Mus musculus Homeobox protein Nkx-2.1 (Nkx2-1)

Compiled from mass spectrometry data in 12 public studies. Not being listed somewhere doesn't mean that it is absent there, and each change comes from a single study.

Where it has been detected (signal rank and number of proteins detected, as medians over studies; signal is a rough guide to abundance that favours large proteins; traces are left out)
- alveolar type 2 cells [rank 1200 of 3700 (1 study)]
- lung [rank 3300 of 7400 (8 studies, middle half 2700 to 3900)]
- lung adenocarcinoma cells [rank 3500 of 5500 (1 study)]

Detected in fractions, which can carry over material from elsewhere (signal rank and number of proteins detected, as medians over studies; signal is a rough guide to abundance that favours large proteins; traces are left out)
- lung, nuclear extract [rank 950 of 7400 (1 study)]

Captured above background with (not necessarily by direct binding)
- APEX2-CDK3 proximity labeling vs control AAV — biotin-phenol proximity-labeled streptavidin pull-downs from AAV-infected primary mouse cortical neurons — quantified only in APEX2-CDK3 (n=3)

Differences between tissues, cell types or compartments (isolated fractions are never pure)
- lung vs liver, ZT7 — Mus musculus nuclear extract — quantified only in Lung ZT7 (n=3)
- lung vs liver, ZT10 — Mus musculus nuclear extract — quantified only in Lung ZT10 (n=3)